XP_003357689.2 (poly), Sus scrofa

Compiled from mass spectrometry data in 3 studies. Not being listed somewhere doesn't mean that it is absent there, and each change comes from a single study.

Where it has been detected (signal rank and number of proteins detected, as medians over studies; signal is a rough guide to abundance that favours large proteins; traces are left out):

• muscle satellite cells  no. 510 of 2700 (1 study)
• heart  no. 650 of 1700 (1 study)
• skeletal muscle (thigh)  no. 1100 of 1700 (1 study)

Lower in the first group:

• differentiated vs proliferating, DMD — satellite cells isolated from skeletal muscle of 3-day-old pigs and expanded in culture — 2× (n=4)